Pseudomonas aeruginosa flgK – Flagellar hook-associated protein 1

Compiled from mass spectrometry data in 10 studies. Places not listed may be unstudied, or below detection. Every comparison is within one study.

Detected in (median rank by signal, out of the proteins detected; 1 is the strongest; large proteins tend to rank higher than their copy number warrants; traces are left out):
pellicle biofilm  no. 700 of 1800 (1 study)
cultured cells  no. 1700 of 3500 (6 studies, 1100 to 2200)
cultured cells (Pseudomonas aeruginosa with Pseudomonas phage phiKZ)  no. 1800 of 3300 (1 study)

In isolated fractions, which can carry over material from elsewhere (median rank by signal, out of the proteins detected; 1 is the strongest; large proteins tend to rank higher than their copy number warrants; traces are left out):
cultured cells, culture medium  no. 44 of 330 (2 studies, 15 to 74)
cultured cells, extracellular vesicles  no. 210 of 1200 (1 study)

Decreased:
extracellular proteins from Pseudomonas aeruginosa PA14 cultures in minimal medium; analog C01 vs 3O-C12-HSL: 12-fold (n=6)
Pseudomonas aeruginosa PAO1 cells grown in LB; 60 min vs 0 min after spectinomycin, in wild type: 1.6-fold (n=3)
Pseudomonas aeruginosa UCBPP-PA14 cells in MOPS minimal medium; 24 h carbon starvation (after nitrogen starvation) vs 48 h nitrogen starvation: 1.8-fold (n=4)